Peroxisomal membrane protein PEX29 (PEX29) in Saccharomyces cerevisiae

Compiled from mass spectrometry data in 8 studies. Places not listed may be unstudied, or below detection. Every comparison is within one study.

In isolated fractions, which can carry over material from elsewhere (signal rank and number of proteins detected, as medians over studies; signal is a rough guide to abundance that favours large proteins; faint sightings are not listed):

* cultured cells, ER membranes, Elo3 immunoisolation; #290 of 2100 (1 study)
* cultured cells, ER membranes, Rtn1 immunoisolation; #270 of 1600 (1 study)

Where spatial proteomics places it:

* endoplasmic reticulum (UniProt gives peroxisome); yeast cells

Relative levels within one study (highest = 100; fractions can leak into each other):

* fractions of cultured cells: ER membranes, Rtn1 immunoisolation 100, carbonate-washed membranes 13, crude membranes 7, whole 3

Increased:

* tunicamycin (4 h) vs untreated — wild-type Saccharomyces cerevisiae cells grown in SCD medium — quantified only in WT tunicamycin 4 h (n=4)
* tunicamycin (4 h) vs untreated, in rpn4 deletion cells — wild-type Saccharomyces cerevisiae cells grown in SCD medium — quantified only in rpn4 tunicamycin 4 h (n=4)
* Zeocin vs untreated, in wild-type cells — chromatin fraction of alpha-factor G1-arrested Saccharomyces cerevisiae cells — 1.3-fold (n=3)
* 2 h glycerol at 37°C vs glucose, wild type — Saccharomyces cerevisiae BY4741 cells — 1.7-fold (n=4)
* oleate vs glucose as carbon source — whole cells of Saccharomyces cerevisiae strain BY4741 — 1.8-fold (n=4)

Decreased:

* desiccated and rehydrated soluble fraction vs total lysate — clarified lysate of Saccharomyces cerevisiae BY4742 cells from log-phase culture — quantified only in total lysate (n=3)

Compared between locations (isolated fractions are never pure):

* Elo3-isolated ER membranes vs whole cell lysate — Saccharomyces cerevisiae cells expressing Elo3 bait grown in SCD complete medium — 16-fold higher (n=3)
* Rtn1-isolated ER membranes vs whole cell lysate — Saccharomyces cerevisiae cells expressing Rtn1 bait grown in SCD complete medium — 18-fold higher (n=3)

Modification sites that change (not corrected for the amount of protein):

* S72 phosphorylation (Q03370): nitrogen starvation vs exponential growth, wild type — Saccharomyces cerevisiae wild-type cells grown in synthetic dextrose complete medium — 5.9-fold lower (n=6)